**Cyclin-dependent kinase 2-associated protein 2 (CDK2AP2), Homo sapiens [O75956]**

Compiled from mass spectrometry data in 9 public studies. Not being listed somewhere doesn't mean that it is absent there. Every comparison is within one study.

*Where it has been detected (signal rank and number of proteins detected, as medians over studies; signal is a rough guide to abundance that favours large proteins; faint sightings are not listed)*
• Burkitt lymphoma tumor: rank 1800 of 4900 (1 study)
• U1 cells (Homo sapiens with Human immunodeficiency virus 1): rank 2300 of 6400 (1 study)
• HFFF-TERT fibroblasts (Homo sapiens with Human betaherpesvirus 5): rank 3300 of 7800 (1 study)
• HCT116 cells: rank 4200 of 7400 (1 study)
• HepG2 cells: rank 4300 of 7300 (1 study)
• HFFF-TERT fibroblasts: rank 4600 of 7000 (1 study)
• pancreatic neuroendocrine neoplasm: rank 4600 of 7000 (1 study)
• HFFF-TERT fibroblasts (Homo sapiens with Vaccinia virus): rank 4800 of 7200 (1 study)

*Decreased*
• induced hepatocytes differentiated from human iPSCs in culture vs human induced pluripotent stem cells; induced hepatocytes vs iPSCs, both control: quantified only in iPSC control (n=5)
• human U1 promonocytic cells latently infected with HIV-1; DON plus prostratin vs untreated: 1.5x (n=3)
• human U937 promonocytic cells; DON vs untreated: 1.5x (n=3)
• human U937 promonocytic cells; DON plus prostratin vs untreated: 1.6x (n=3)

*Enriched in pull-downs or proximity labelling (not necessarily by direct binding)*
• anti-FLAG pull-downs from human HAP1 cells; HDAC1-FLAG pull-down vs control pull-down: quantified only in HDAC1-FLAG (n=3)